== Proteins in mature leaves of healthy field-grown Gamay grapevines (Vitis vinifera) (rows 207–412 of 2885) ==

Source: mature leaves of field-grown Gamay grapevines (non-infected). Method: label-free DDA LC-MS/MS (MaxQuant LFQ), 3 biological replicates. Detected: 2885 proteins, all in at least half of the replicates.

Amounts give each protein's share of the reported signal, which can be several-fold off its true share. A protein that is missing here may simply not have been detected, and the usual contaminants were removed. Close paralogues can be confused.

{"Rank": 207, "Gene": "VIT_06s0004g07730", "Protein name": "Protein TIC110, chloroplastic", "Amount (ppm)": 550}
{"Rank": 208, "Gene": "VIT_13s0064g01080", "Protein name": "Thylakoid lumenal 19 kDa protein, chloroplastic", "Amount (ppm)": 550}
{"Rank": 209, "Gene": "VIT_18s0001g06720", "Protein name": "Rieske domain-containing protein", "Amount (ppm)": 550}
{"Rank": 210, "Gene": "VIT_18s0001g14400", "Protein name": "Peptidyl-prolyl cis-trans isomerase", "Amount (ppm)": 540}
{"Rank": 211, "Gene": "VIT_11s0016g01920", "Protein name": "RNA helicase", "Amount (ppm)": 540}
{"Rank": 212, "Gene": "VIT_01s0011g04500", "Protein name": "FAD-binding FR-type domain-containing protein", "Amount (ppm)": 540}
{"Rank": 213, "Gene": "2KGR", "Protein name": "Glyoxylate/hydroxypyruvate/pyruvate reductase 2KGR", "Amount (ppm)": 540}
{"Rank": 214, "Gene": "VIT_16s0022g02320", "Protein name": "phosphoglucomutase (alpha-D-glucose-1,6-bisphosphate-dependent)", "Amount (ppm)": 520}
{"Rank": 215, "Gene": "VIT_17s0000g06270", "Protein name": "malate dehydrogenase", "Amount (ppm)": 510}
{"Rank": 216, "Gene": "VIT_10s0071g01160", "Protein name": "Ferredoxin-thioredoxin reductase, variable chain", "Amount (ppm)": 510}
{"Rank": 217, "Gene": "VIT_00s0227g00110", "Protein name": "Glyoxylate/succinic semialdehyde reductase 1", "Amount (ppm)": 510}
{"Rank": 218, "Gene": "VIT_03s0180g00070", "Protein name": "Cyclase-like protein 2", "Amount (ppm)": 500}
{"Rank": 219, "Gene": "VIT_12s0028g01100", "Protein name": "NADP-dependent oxidoreductase domain-containing protein", "Amount (ppm)": 500}
{"Rank": 220, "Gene": "VIT_19s0014g02890", "Protein name": "Thioredoxin domain-containing protein", "Amount (ppm)": 490}
{"Rank": 221, "Gene": "VITISV_028791", "Protein name": "Alkyl transferase", "Amount (ppm)": 490}
{"Rank": 222, "Gene": "VIT_08s0040g01480", "Protein name": "Cell division cycle protein 48-like", "Amount (ppm)": 490}
{"Rank": 223, "Gene": "VIT_08s0007g07470", "Protein name": "Uncharacterized protein", "Amount (ppm)": 490}
{"Rank": 224, "Gene": "VIT_18s0072g00770", "Protein name": "Fructose-1,6-bisphosphatase, cytosolic", "Amount (ppm)": 480}
{"Rank": 225, "Gene": "VIT_08s0007g07400", "Protein name": "Glutamate dehydrogenase", "Amount (ppm)": 480}
{"Rank": 226, "Gene": "VIT_05s0020g03170", "Protein name": "Lipoxygenase", "Amount (ppm)": 470}
{"Rank": 227, "Gene": "VIT_10s0116g01210", "Protein name": "Aspartic proteinase A1", "Amount (ppm)": 470}
{"Rank": 228, "Gene": "VIT_11s0052g01030", "Protein name": "Mitochondrial outer membrane protein porin 6", "Amount (ppm)": 470}
{"Rank": 229, "Gene": "VIT_11s0016g05570", "Protein name": "Maintenance of Photosystem II under High light 2 C-terminal domain-containing protein", "Amount (ppm)": 460}
{"Rank": 230, "Gene": "VIT_03s0063g02020", "Protein name": "NAD(P)-binding domain-containing protein", "Amount (ppm)": 460}
{"Rank": 231, "Gene": "VIT_18s0072g00160", "Protein name": "Peroxidase", "Amount (ppm)": 460}
{"Rank": 232, "Gene": "THI1-1", "Protein name": "Thiamine thiazole synthase 1, chloroplastic", "Amount (ppm)": 450}
{"Rank": 233, "Gene": "VIT_19s0090g01210", "Protein name": "peptidylprolyl isomerase", "Amount (ppm)": 450}
{"Rank": 234, "Gene": "VIT_14s0066g01320", "Protein name": "Formate dehydrogenase, mitochondrial", "Amount (ppm)": 450}
{"Rank": 235, "Gene": "VIT_14s0108g01500", "Protein name": "Clp R domain-containing protein", "Amount (ppm)": 450}
{"Rank": 236, "Gene": "VIT_09s0002g04320", "Protein name": "Photosystem I reaction center subunit VI", "Amount (ppm)": 450}
{"Rank": 237, "Gene": "VIT_06s0004g06640", "Protein name": "pyridoxal 5'-phosphate synthase (glutamine hydrolyzing)", "Amount (ppm)": 440}
{"Rank": 238, "Gene": "VIT_02s0154g00040", "Protein name": "Thylakoid lumenal protein TL20.3, chloroplastic", "Amount (ppm)": 440}
{"Rank": 239, "Gene": "VIT_02s0025g02140", "Protein name": "Luminal-binding protein 5", "Amount (ppm)": 440}
{"Rank": 240, "Gene": "VITISV_038267", "Protein name": "protein disulfide-isomerase", "Amount (ppm)": 440}
{"Rank": 241, "Gene": "VIT_02s0012g02050", "Protein name": "Plastid lipid-associated protein/fibrillin conserved domain-containing protein", "Amount (ppm)": 440}
{"Rank": 242, "Gene": "msrA", "Protein name": "Uncharacterized protein", "Amount (ppm)": 440}
{"Rank": 243, "Gene": "P93622", "Protein name": "Polyphenol oxidase", "Amount (ppm)": 440}
{"Rank": 244, "Gene": "VIT_14s0060g01030", "Protein name": "Thioredoxin domain-containing protein", "Amount (ppm)": 440}
{"Rank": 245, "Gene": "VIT_16s0050g00750", "Protein name": "Short-chain dehydrogenase TIC 32, chloroplastic", "Amount (ppm)": 430}
{"Rank": 246, "Gene": "VITISV_013813", "Protein name": "MPBQ/MBSQ family SAM-binding methyltransferase profile domain-containing protein", "Amount (ppm)": 430}
{"Rank": 247, "Gene": "VIT_00s0194g00030", "Protein name": "Histidine kinase/HSP90-like ATPase domain-containing protein", "Amount (ppm)": 420}
{"Rank": 248, "Gene": "VIT_11s0016g03440", "Protein name": "lactoylglutathione lyase", "Amount (ppm)": 420}
{"Rank": 249, "Gene": "VIT_19s0014g03660", "Protein name": "Chlorophyll a-b binding protein, chloroplastic", "Amount (ppm)": 420}
{"Rank": 250, "Gene": "VIT_19s0085g00880", "Protein name": "Succinate-semialdehyde dehydrogenase", "Amount (ppm)": 420}
{"Rank": 251, "Gene": "VIT_12s0028g02340", "Protein name": "Ketol-acid reductoisomerase", "Amount (ppm)": 420}
{"Rank": 252, "Gene": "VIT_08s0056g00810", "Protein name": "GrpE protein homolog", "Amount (ppm)": 420}
{"Rank": 253, "Gene": "VIT_13s0064g00160", "Protein name": "Protein RETICULATA-related 4, chloroplastic", "Amount (ppm)": 420}
{"Rank": 254, "Gene": "VIT_08s0058g00570", "Protein name": "Macrophage migration inhibitory factor-like", "Amount (ppm)": 420}
{"Rank": 255, "Gene": "VIT_18s0001g12730", "Protein name": "Gamma carbonic anhydrase 1, mitochondrial", "Amount (ppm)": 410}
{"Rank": 256, "Gene": "VIT_01s0011g01960", "Protein name": "Proteasome subunit alpha type", "Amount (ppm)": 410}
{"Rank": 257, "Gene": "VIT_18s0001g00690", "Protein name": "glutathione transferase", "Amount (ppm)": 410}
{"Rank": 258, "Gene": "VIT_01s0146g00310", "Protein name": "Pyruvate dehydrogenase E1 component subunit beta", "Amount (ppm)": 410}
{"Rank": 259, "Gene": "VIT_09s0002g03930", "Protein name": "RuBisCO large subunit-binding protein subunit beta, chloroplastic", "Amount (ppm)": 410}
{"Rank": 260, "Gene": "VIT_14s0060g00690", "Protein name": "ADP-ribosylation factor 2", "Amount (ppm)": 410}
{"Rank": 261, "Gene": "VIT_04s0023g00740", "Protein name": "Thioredoxin domain-containing protein", "Amount (ppm)": 410}
{"Rank": 262, "Gene": "psbE", "Protein name": "Cytochrome b559 subunit alpha", "Amount (ppm)": 410}
{"Rank": 263, "Gene": "VIT_05s0094g00820", "Protein name": "Rhodanese domain-containing protein", "Amount (ppm)": 400}
{"Rank": 264, "Gene": "VIT_02s0025g01500", "Protein name": "Nucleoside diphosphate kinase", "Amount (ppm)": 400}
{"Rank": 265, "Gene": "VIT_07s0151g00090", "Protein name": "Enoyl reductase (ER) domain-containing protein", "Amount (ppm)": 400}
{"Rank": 266, "Gene": "VIT_17s0000g01540", "Protein name": "Translation elongation factor EF1B beta/delta subunit guanine nucleotide exchange domain-containing protein", "Amount (ppm)": 400}
{"Rank": 267, "Gene": "GST2", "Protein name": "Glutathione S-transferase", "Amount (ppm)": 400}
{"Rank": 268, "Gene": "VIT_14s0060g01280", "Protein name": "H+-pyrophosphatase", "Amount (ppm)": 390}
{"Rank": 269, "Gene": "VIT_07s0031g00920", "Protein name": "Uncharacterized protein", "Amount (ppm)": 390}
{"Rank": 270, "Gene": "VIT_05s0077g00950", "Protein name": "ATP citrate synthase", "Amount (ppm)": 390}
{"Rank": 271, "Gene": "VIT_05s0020g02850", "Protein name": "Type II peroxiredoxin F", "Amount (ppm)": 390}
{"Rank": 272, "Gene": "VIT_06s0004g01160", "Protein name": "Formate--tetrahydrofolate ligase", "Amount (ppm)": 390}
{"Rank": 273, "Gene": "VIT_14s0066g00960", "Protein name": "Glutaredoxin", "Amount (ppm)": 390}
{"Rank": 274, "Gene": "VIT_06s0009g01670", "Protein name": "FHA domain-containing protein", "Amount (ppm)": 390}
{"Rank": 275, "Gene": "VIT_09s0002g08260", "Protein name": "CobW C-terminal domain-containing protein", "Amount (ppm)": 380}
{"Rank": 276, "Gene": "VIT_06s0009g02410", "Protein name": "Elongation factor 1-beta 1", "Amount (ppm)": 380}
{"Rank": 277, "Gene": "K9K3M9", "Protein name": "Phosphotransferase", "Amount (ppm)": 380}
{"Rank": 278, "Gene": "VIT_12s0034g01210", "Protein name": "Plastid lipid-associated protein/fibrillin conserved domain-containing protein", "Amount (ppm)": 370}
{"Rank": 279, "Gene": "VIT_04s0023g01650", "Protein name": "Succinate dehydrogenase [ubiquinone] flavoprotein subunit, mitochondrial", "Amount (ppm)": 370}
{"Rank": 280, "Gene": "VDE1", "Protein name": "Uncharacterized protein", "Amount (ppm)": 370}
{"Rank": 281, "Gene": "VIT_06s0004g01310", "Protein name": "Enoyl-[acyl-carrier-protein] reductase [NADH], chloroplastic", "Amount (ppm)": 370}
{"Rank": 282, "Gene": "VIT_07s0151g01110", "Protein name": "Ribosome-recycling factor, chloroplastic", "Amount (ppm)": 370}
{"Rank": 283, "Gene": "VIT_02s0025g02150", "Protein name": "Glutamine-dependent NAD(+) synthetase", "Amount (ppm)": 360}
{"Rank": 284, "Gene": "VIT_00s0878g00020", "Protein name": "galactinol--sucrose galactosyltransferase", "Amount (ppm)": 360}
{"Rank": 285, "Gene": "VIT_03s0063g02030", "Protein name": "4-hydroxy-3-methylbut-2-enyl diphosphate reductase", "Amount (ppm)": 360}
{"Rank": 286, "Gene": "VIT_12s0028g01250", "Protein name": "ATP-dependent Clp protease proteolytic subunit", "Amount (ppm)": 360}
{"Rank": 287, "Gene": "VIT_03s0038g03440", "Protein name": "Probable alanine--tRNA ligase, chloroplastic", "Amount (ppm)": 360}
{"Rank": 288, "Gene": "VIT_01s0010g01130", "Protein name": "6-phosphogluconate dehydrogenase, decarboxylating", "Amount (ppm)": 360}
{"Rank": 289, "Gene": "VIT_03s0038g02760", "Protein name": "Vacuolar proton pump subunit B", "Amount (ppm)": 360}
{"Rank": 290, "Gene": "VIT_01s0010g03620", "Protein name": "Chlorophyll a-b binding protein, chloroplastic", "Amount (ppm)": 350}
{"Rank": 291, "Gene": "VIT_09s0002g02340", "Protein name": "Glyoxylate/succinic semialdehyde reductase 2, chloroplastic", "Amount (ppm)": 350}
{"Rank": 292, "Gene": "VITISV_044129", "Protein name": "Aldehyde dehydrogenase", "Amount (ppm)": 340}
{"Rank": 293, "Gene": "VITISV_041925", "Protein name": "Dienelactone hydrolase domain-containing protein", "Amount (ppm)": 340}
{"Rank": 294, "Gene": "VITISV_030793", "Protein name": "PsbP C-terminal domain-containing protein", "Amount (ppm)": 340}
{"Rank": 295, "Gene": "VIT_03s0063g02610", "Protein name": "RRM domain-containing protein", "Amount (ppm)": 340}
{"Rank": 296, "Gene": "VIT_14s0060g00850", "Protein name": "PsbP C-terminal domain-containing protein", "Amount (ppm)": 330}
{"Rank": 297, "Gene": "VIT_08s0040g03200", "Protein name": "Large ribosomal subunit protein uL4 C-terminal domain-containing protein", "Amount (ppm)": 330}
{"Rank": 298, "Gene": "VIT_14s0006g02020", "Protein name": "NADH dehydrogenase [ubiquinone] iron-sulfur protein 1, mitochondrial", "Amount (ppm)": 320}
{"Rank": 299, "Gene": "VIT_05s0020g02540", "Protein name": "Dienelactone hydrolase domain-containing protein", "Amount (ppm)": 320}
{"Rank": 300, "Gene": "VIT_08s0056g01570", "Protein name": "5-methyltetrahydropteroyltriglutamate--homocysteine S-methyltransferase", "Amount (ppm)": 320}
{"Rank": 301, "Gene": "VIT_17s0000g05650", "Protein name": "DUF1118 domain-containing protein", "Amount (ppm)": 320}
{"Rank": 302, "Gene": "VIT_11s0016g03210", "Protein name": "NADP-dependent malic enzyme", "Amount (ppm)": 320}
{"Rank": 303, "Gene": "VIT_00s0211g00060", "Protein name": "oligopeptidase A", "Amount (ppm)": 310}
{"Rank": 304, "Gene": "VIT_17s0000g10280", "Protein name": "Nucleoside diphosphate kinase", "Amount (ppm)": 310}
{"Rank": 305, "Gene": "VIT_13s0019g04140", "Protein name": "Chlorophyll a-b binding protein, chloroplastic", "Amount (ppm)": 310}
{"Rank": 306, "Gene": "psbH", "Protein name": "Photosystem II reaction center protein H", "Amount (ppm)": 310}
{"Rank": 307, "Gene": "VIT_17s0000g07300", "Protein name": "ATP synthase subunit gamma", "Amount (ppm)": 310}
{"Rank": 308, "Gene": "THI1-2", "Protein name": "Thiamine thiazole synthase 2, chloroplastic", "Amount (ppm)": 310}
{"Rank": 309, "Gene": "VIT_01s0011g05860", "Protein name": "aspartate-semialdehyde dehydrogenase", "Amount (ppm)": 310}
{"Rank": 310, "Gene": "VIT_15s0021g00920", "Protein name": "ATP synthase subunit delta', mitochondrial", "Amount (ppm)": 300}
{"Rank": 311, "Gene": "VIT_08s0007g04340", "Protein name": "Peptidylprolyl isomerase", "Amount (ppm)": 300}
{"Rank": 312, "Gene": "VIT_12s0034g01860", "Protein name": "Uncharacterized protein", "Amount (ppm)": 300}
{"Rank": 313, "Gene": "VITISV_038784", "Protein name": "Photosystem I reaction center subunit psaK, chloroplastic", "Amount (ppm)": 300}
{"Rank": 314, "Gene": "VIT_11s0065g00360", "Protein name": "Biotin carboxylase", "Amount (ppm)": 290}
{"Rank": 315, "Gene": "VITISV_039682", "Protein name": "PsbP C-terminal domain-containing protein", "Amount (ppm)": 290}
{"Rank": 316, "Gene": "VIT_19s0090g01490", "Protein name": "glycerophosphodiester phosphodiesterase", "Amount (ppm)": 290}
{"Rank": 317, "Gene": "VIT_10s0003g00890", "Protein name": "Mg-protoporphyrin IX chelatase", "Amount (ppm)": 290}
{"Rank": 318, "Gene": "VIT_07s0104g00600", "Protein name": "Elongation factor Tu", "Amount (ppm)": 290}
{"Rank": 319, "Gene": "VIT_19s0014g01640", "Protein name": "Malate dehydrogenase", "Amount (ppm)": 290}
{"Rank": 320, "Gene": "VIT_08s0040g01700", "Protein name": "Isocitrate dehydrogenase", "Amount (ppm)": 290}
{"Rank": 321, "Gene": "VIT_17s0000g08390", "Protein name": "1-deoxy-D-xylulose-5-phosphate reductoisomerase", "Amount (ppm)": 290}
{"Rank": 322, "Gene": "VITISV_009130", "Protein name": "Nodulin-related protein 1", "Amount (ppm)": 280}
{"Rank": 323, "Gene": "VIT_16s0039g01680", "Protein name": "phosphoenolpyruvate carboxykinase (ATP)", "Amount (ppm)": 280}
{"Rank": 324, "Gene": "VIT_18s0001g14010", "Protein name": "sulfate adenylyltransferase", "Amount (ppm)": 280}
{"Rank": 325, "Gene": "VIT_06s0004g06020", "Protein name": "Alpha-1,4 glucan phosphorylase", "Amount (ppm)": 280}
{"Rank": 326, "Gene": "VIT_13s0019g02090", "Protein name": "Thylakoid lumenal 15 kDa protein 1, chloroplastic", "Amount (ppm)": 280}
{"Rank": 327, "Gene": "VITISV_027093", "Protein name": "Uncharacterized protein", "Amount (ppm)": 270}
{"Rank": 328, "Gene": "VIT_13s0019g00510", "Protein name": "2-oxoglutarate dehydrogenase, mitochondrial", "Amount (ppm)": 270}
{"Rank": 329, "Gene": "psaC", "Protein name": "Photosystem I iron-sulfur center", "Amount (ppm)": 270}
{"Rank": 330, "Gene": "VIT_09s0054g00890", "Protein name": "V-type proton ATPase catalytic subunit A", "Amount (ppm)": 270}
{"Rank": 331, "Gene": "VITISV_030551", "Protein name": "NADP-dependent oxidoreductase domain-containing protein", "Amount (ppm)": 270}
{"Rank": 332, "Gene": "VIT_15s0046g02330", "Protein name": "Ribosomal RNA small subunit methyltransferase G", "Amount (ppm)": 260}
{"Rank": 333, "Gene": "VIT_10s0116g01650", "Protein name": "adenylyl-sulfate reductase (glutathione)", "Amount (ppm)": 260}
{"Rank": 334, "Gene": "VIT_17s0000g05680", "Protein name": "Band 7 domain-containing protein", "Amount (ppm)": 260}
{"Rank": 335, "Gene": "VIT_00s0759g00010", "Protein name": "Porphobilinogen deaminase, chloroplastic", "Amount (ppm)": 260}
{"Rank": 336, "Gene": "VIT_02s0025g04710", "Protein name": "PGR5-like protein 1A, chloroplastic", "Amount (ppm)": 260}
{"Rank": 337, "Gene": "VITISV_030014", "Protein name": "3-oxoacyl-[acyl-carrier-protein] synthase", "Amount (ppm)": 260}
{"Rank": 338, "Gene": "VITISV_005691", "Protein name": "Prohibitin", "Amount (ppm)": 260}
{"Rank": 339, "Gene": "VIT_08s0007g03390", "Protein name": "Cell division protein FtsZ-like 2-1, chloroplastic", "Amount (ppm)": 260}
{"Rank": 340, "Gene": "VIT_13s0019g03860", "Protein name": "ATP synthase subunit d, mitochondrial", "Amount (ppm)": 260}
{"Rank": 341, "Gene": "VIT_02s0025g00340", "Protein name": "monodehydroascorbate reductase (NADH)", "Amount (ppm)": 250}
{"Rank": 342, "Gene": "VIT_07s0031g02750", "Protein name": "CBS domain-containing protein CBSCBSPB3", "Amount (ppm)": 250}
{"Rank": 343, "Gene": "VIT_19s0027g00500", "Protein name": "Obg-like ATPase 1", "Amount (ppm)": 250}
{"Rank": 344, "Gene": "VIT_17s0000g04270", "Protein name": "PPIase cyclophilin-type domain-containing protein", "Amount (ppm)": 250}
{"Rank": 345, "Gene": "VIT_06s0004g04300", "Protein name": "Histone H2B", "Amount (ppm)": 250}
{"Rank": 346, "Gene": "CSD1", "Protein name": "Superoxide dismutase", "Amount (ppm)": 250}
{"Rank": 347, "Gene": "40N03_140", "Protein name": "Putative 2-3 biphosphoglycerate independant phosphoglycerate mutase", "Amount (ppm)": 240}
{"Rank": 348, "Gene": "VIT_09s0002g00980", "Protein name": "Proteasome subunit alpha type", "Amount (ppm)": 240}
{"Rank": 349, "Gene": "VIT_05s0077g00410", "Protein name": "Stress-response A/B barrel domain-containing protein", "Amount (ppm)": 240}
{"Rank": 350, "Gene": "VIT_07s0104g00420", "Protein name": "Dienelactone hydrolase domain-containing protein", "Amount (ppm)": 240}
{"Rank": 351, "Gene": "VIT_15s0048g02500", "Protein name": "Protein curvature thylakoid 1B, chloroplastic", "Amount (ppm)": 240}
{"Rank": 352, "Gene": "VIT_06s0009g02790", "Protein name": "dihydropyrimidinase", "Amount (ppm)": 240}
{"Rank": 353, "Gene": "METK5", "Protein name": "S-adenosylmethionine synthase 5", "Amount (ppm)": 230}
{"Rank": 354, "Gene": "VIT_17s0000g04680", "Protein name": "Peptidase S49 domain-containing protein", "Amount (ppm)": 230}
{"Rank": 355, "Gene": "VIT_10s0003g03090", "Protein name": "NAD(P)-binding domain-containing protein", "Amount (ppm)": 230}
{"Rank": 356, "Gene": "VIT_09s0002g01620", "Protein name": "Uncharacterized protein", "Amount (ppm)": 230}
{"Rank": 357, "Gene": "VIT_08s0007g06390", "Protein name": "enoyl-[acyl-carrier-protein] reductase (NADH)", "Amount (ppm)": 230}
{"Rank": 358, "Gene": "VIT_04s0008g02460", "Protein name": "Plasma membrane ATPase", "Amount (ppm)": 230}
{"Rank": 359, "Gene": "VITISV_029752", "Protein name": "O-fucosyltransferase family protein", "Amount (ppm)": 230}
{"Rank": 360, "Gene": "VIT_06s0061g01340", "Protein name": "2-carboxy-D-arabinitol-1-phosphatase", "Amount (ppm)": 230}
{"Rank": 361, "Gene": "VIT_08s0040g01870", "Protein name": "60S ribosomal protein L12", "Amount (ppm)": 230}
{"Rank": 362, "Gene": "VIT_07s0005g00880", "Protein name": "fumarate hydratase", "Amount (ppm)": 230}
{"Rank": 363, "Gene": "VIT_18s0001g01490", "Protein name": "Uncharacterized protein", "Amount (ppm)": 220}
{"Rank": 364, "Gene": "VIT_15s0046g01470", "Protein name": "Cyanobacterial aminoacyl-tRNA synthetase CAAD domain-containing protein", "Amount (ppm)": 220}
{"Rank": 365, "Gene": "VIT_15s0046g03670", "Protein name": "Malic enzyme", "Amount (ppm)": 220}
{"Rank": 366, "Gene": "VITISV_029502", "Protein name": "proline--tRNA ligase", "Amount (ppm)": 220}
{"Rank": 367, "Gene": "VIT_09s0002g02560", "Protein name": "60S ribosomal protein L28-2", "Amount (ppm)": 220}
{"Rank": 368, "Gene": "VIT_11s0016g02350", "Protein name": "Methyltransferase type 11 domain-containing protein", "Amount (ppm)": 220}
{"Rank": 369, "Gene": "VIT_13s0084g00110", "Protein name": "ABC transporter domain-containing protein", "Amount (ppm)": 220}
{"Rank": 370, "Gene": "VITISV_006765", "Protein name": "Uncharacterized protein", "Amount (ppm)": 220}
{"Rank": 371, "Gene": "VIT_14s0108g00870", "Protein name": "malate dehydrogenase", "Amount (ppm)": 220}
{"Rank": 372, "Gene": "VIT_08s0007g08540", "Protein name": "magnesium chelatase", "Amount (ppm)": 210}
{"Rank": 373, "Gene": "CCD4a", "Protein name": "Carotenoid cleavage dioxygenase 4a", "Amount (ppm)": 210}
{"Rank": 374, "Gene": "VIT_18s0001g12000", "Protein name": "Geranylgeranyl pyrophosphate synthase, chloroplastic", "Amount (ppm)": 210}
{"Rank": 375, "Gene": "VIT_18s0001g08250", "Protein name": "Tubulin alpha chain", "Amount (ppm)": 210}
{"Rank": 376, "Gene": "VIT_00s0179g00300", "Protein name": "MPBQ/MBSQ family SAM-binding methyltransferase profile domain-containing protein", "Amount (ppm)": 210}
{"Rank": 377, "Gene": "VIT_04s0079g00530", "Protein name": "Isocitrate dehydrogenase", "Amount (ppm)": 210}
{"Rank": 378, "Gene": "VIT_01s0026g01640", "Protein name": "Band 7 domain-containing protein", "Amount (ppm)": 210}
{"Rank": 379, "Gene": "VIT_19s0014g02840", "Protein name": "3-deoxy-manno-octulosonate cytidylyltransferase", "Amount (ppm)": 210}
{"Rank": 380, "Gene": "VIT_18s0001g09990", "Protein name": "Uncharacterized protein", "Amount (ppm)": 210}
{"Rank": 381, "Gene": "VIT_18s0001g15360", "Protein name": "PsbP C-terminal domain-containing protein", "Amount (ppm)": 210}
{"Rank": 382, "Gene": "VITISV_027797", "Protein name": "Lactoylglutathione lyase", "Amount (ppm)": 210}
{"Rank": 383, "Gene": "VIT_13s0064g00970", "Protein name": "ATP synthase subunit O, mitochondrial", "Amount (ppm)": 210}
{"Rank": 384, "Gene": "VIT_05s0077g00690", "Protein name": "Galactokinase", "Amount (ppm)": 210}
{"Rank": 385, "Gene": "VITISV_003812", "Protein name": "60S acidic ribosomal protein P0", "Amount (ppm)": 210}
{"Rank": 386, "Gene": "VIT_19s0177g00340", "Protein name": "Protein LHCP TRANSLOCATION DEFECT", "Amount (ppm)": 210}
{"Rank": 387, "Gene": "VIT_02s0025g00900", "Protein name": "6-phosphogluconate dehydrogenase, decarboxylating", "Amount (ppm)": 200}
{"Rank": 388, "Gene": "VIT_11s0065g00320", "Protein name": "Proteasome subunit beta type", "Amount (ppm)": 200}
{"Rank": 389, "Gene": "VIT_11s0016g01340", "Protein name": "Stress-response A/B barrel domain-containing protein", "Amount (ppm)": 200}
{"Rank": 390, "Gene": "VIT_05s0029g00330", "Protein name": "Adenosylhomocysteinase", "Amount (ppm)": 200}
{"Rank": 391, "Gene": "VIT_01s0026g01630", "Protein name": "2-oxoadipate dioxygenase/decarboxylase", "Amount (ppm)": 200}
{"Rank": 392, "Gene": "VIT_08s0007g04170", "Protein name": "Pyruvate kinase", "Amount (ppm)": 200}
{"Rank": 393, "Gene": "VIT_09s0002g05200", "Protein name": "D-glycerate 3-kinase, chloroplastic", "Amount (ppm)": 200}
{"Rank": 394, "Gene": "CCD1", "Protein name": "9,10[9,10]carotenoid cleavage dioxygenase", "Amount (ppm)": 200}
{"Rank": 395, "Gene": "VIT_06s0004g01510", "Protein name": "Lipoxygenase", "Amount (ppm)": 200}
{"Rank": 396, "Gene": "VIT_05s0029g00240", "Protein name": "Selenium-binding protein 1", "Amount (ppm)": 200}
{"Rank": 397, "Gene": "VIT_01s0026g00990", "Protein name": "Pyruvate dehydrogenase E1 component subunit alpha", "Amount (ppm)": 200}
{"Rank": 398, "Gene": "CYN", "Protein name": "Cyanate hydratase", "Amount (ppm)": 200}
{"Rank": 399, "Gene": "VIT_08s0058g01310", "Protein name": "Elongation factor P", "Amount (ppm)": 200}
{"Rank": 400, "Gene": "VIT_17s0000g02750", "Protein name": "Uncharacterized protein", "Amount (ppm)": 200}
{"Rank": 401, "Gene": "VIT_06s0004g02330", "Protein name": "assimilatory sulfite reductase (ferredoxin)", "Amount (ppm)": 190}
{"Rank": 402, "Gene": "VIT_01s0011g04490", "Protein name": "ATP synthase subunit beta", "Amount (ppm)": 190}
{"Rank": 403, "Gene": "VIT_19s0027g00130", "Protein name": "Translation initiation factor IF-2, chloroplastic", "Amount (ppm)": 190}
{"Rank": 404, "Gene": "VIT_13s0067g03290", "Protein name": "Large ribosomal subunit protein uL10c", "Amount (ppm)": 190}
{"Rank": 405, "Gene": "VIT_08s0007g03160", "Protein name": "signal-recognition-particle GTPase", "Amount (ppm)": 190}
{"Rank": 406, "Gene": "VIT_01s0011g00730", "Protein name": "Alpha-1,4 glucan phosphorylase", "Amount (ppm)": 190}
{"Rank": 407, "Gene": "VIT_00s0415g00030", "Protein name": "Heat shock 70 kDa protein, mitochondrial", "Amount (ppm)": 190}
{"Rank": 408, "Gene": "VIT_01s0011g01460", "Protein name": "MGS-like domain-containing protein", "Amount (ppm)": 190}
{"Rank": 409, "Gene": "VIT_12s0035g01780", "Protein name": "NADPH-dependent pterin aldehyde reductase", "Amount (ppm)": 190}
{"Rank": 410, "Gene": "VIT_13s0067g03210", "Protein name": "ABC1 atypical kinase-like domain-containing protein", "Amount (ppm)": 190}
{"Rank": 411, "Gene": "VIT_15s0046g02300", "Protein name": "Cysteine synthase", "Amount (ppm)": 190}
{"Rank": 412, "Gene": "VIT_17s0000g04690", "Protein name": "DNA-directed RNA polymerase", "Amount (ppm)": 190}